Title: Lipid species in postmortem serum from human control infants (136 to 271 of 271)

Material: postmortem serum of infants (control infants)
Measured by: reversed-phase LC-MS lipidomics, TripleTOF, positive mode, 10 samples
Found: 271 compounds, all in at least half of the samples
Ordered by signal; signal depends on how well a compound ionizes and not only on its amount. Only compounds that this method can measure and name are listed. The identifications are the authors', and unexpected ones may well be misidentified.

LPC 22:5; DG 36:1; SM 41:2; TG 49:3; SM 39:2; PE P-34:2; DG 38:6; TG 60:10; SM 30:1; TG 53:0; SM 44:1; SM 44:2; TG 60:11; SM 36:1; PC 40:3; DG 32:0; DG 38:5; TG 58:4; SM 33:1; PC 34:5.
SM 40:4; SM 42:0; LPC 20:1; PE P-36:1; TG 58:11; DG 32:1; SM 39:0; TG 58:1; CE 20:5; LPC 18:3; DG 34:3; SM 41:4; DG 38:3; DG 30:1; TG 53:6; TG 56:10; PC 42:10; PC 42:5; LPC 22:4; SM 35:2.
TG 55:3; LPC 14:0; CE 22:5; DG 36:0; TG 60:8; DG 32:2; PC P-44:4; TG 49:0; PC P-36:4; TG 55:4; DG 36:5; SM 32:0; PC 40:2; TG 60:9; SM 39:1; PC 37:6; PC 42:9; LPC 19:0; CE 16:0; SM 37:2.
TG 56:0; LPC 20:0; SM 33:0; PC 42:8; PC 40:1; DG 30:2; LPE 22:5; PC 42:2; PC 42:7; SM 39:4; TG 55:7; DG 30:0; DG 40:6; TG 60:6; LPC 18:0; LPC 15:0; TG 57:2; DG 26:0; LPC 17:1; PC P-40:3.
CE 18:0; PC 30:2; CE 20:2; SM 31:1; DG 28:0; DG 32:3; SM 28:1; PC 42:3; DG 28:1; TG 55:1; PC 32:3; PC 44:4; CE 22:4; DG 38:2; TG 60:5; TG 57:8; TG 57:3; SM 38:4; TG 60:7; LPC 24:0.
DG 28:2; SM 33:2; PC 39:7; MG 18:0; PC 40:10; DG 40:7; PC 44:5; TG 60:13; PC 40:9; LPE 20:0; DG 26:1; PC 35:5; TG 62:11; DG 38:1; DG 30:3; DG 35:1; TG 58:12; TG 62:6; TG 58:0; DG 26:2.
DG 22:0; DG 35:2; DG 24:0; LPC 22:0; PE 32:0; TG 55:0; LPC 22:1; LPC 24:1; PC 32:4; LPC 26:0; SM 28:0; PE 32:2; DG 33:0; DG 20:0; SM 29:1; TG 62:1.